## Iron-sulfur cluster assembly protein 1 (ISU1) in Arabidopsis thaliana

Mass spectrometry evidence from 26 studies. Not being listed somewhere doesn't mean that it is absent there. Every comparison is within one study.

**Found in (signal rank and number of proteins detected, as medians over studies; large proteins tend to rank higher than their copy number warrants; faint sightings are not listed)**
  cultured cells | rank 1100 of 5100 (2 studies, 940 to 1300)
  whole plant | rank 1500 of 7700 (2 studies, 1200 to 1800)
  dry seed | rank 980 of 2800 (1 study)
  cell suspension culture | rank 2000 of 4800 (1 study)
  leaf | rank 1700 of 3500 (4 studies, 1400 to 2800)
  seedling | rank 2500 of 6000 (6 studies, 1400 to 3200)
  root | rank 2900 of 7600 (3 studies, 1500 to 3000)
  seed | rank 3100 of 7800 (1 study)

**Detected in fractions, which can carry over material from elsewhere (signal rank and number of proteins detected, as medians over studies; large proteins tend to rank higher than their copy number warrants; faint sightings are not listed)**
  cell suspension culture, soluble fraction | rank 1700 of 6000 (1 study)

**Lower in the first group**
  pNHP2 line vs wild type, in leaves of 28-day-old Arabidopsis thaliana plants: 1.7x (n=3)
  10 mM KNO3 vs 1 mM KNO3, in Col-0 wild type, in roots of 11-day-old Arabidopsis thaliana seedlings: quantified only in Col-0 1 mM (n=4)
  cycloheximide (24 h) vs no cycloheximide (24 h), wild type, in 15-day-old Arabidopsis thaliana Col-0 seedlings grown on MS agar with 1% sucrose: 1.6x (n=5)
  carbon starvation vs control with carbon, in Arabidopsis thaliana Col-0 plants: 2.1x (n=4)

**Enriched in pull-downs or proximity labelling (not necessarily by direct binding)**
  mtIF3-HA pull-down vs wild-type control pull-down, in anti-HA pull-downs from mitochondria purified from Arabidopsis thaliana: quantified only in mtIF3-HA (n=2)
  CASP1-TurboID vs cytosolic TurboID, in streptavidin pull-downs from roots of Arabidopsis thaliana seedlings fed biotin: 36x (n=3)
  MTF BirA mitochondrial pull-down vs wild-type control pull-down, in streptavidin pull-downs of mitochondria from Arabidopsis thaliana root cell cultures: 2.9x (n=3)
  mRACE pull-down of MTF-labelled mitochondria vs wild-type negative control, root cultures, in mRACE affinity purifications from Arabidopsis thaliana root cultures: 3.1x (n=3)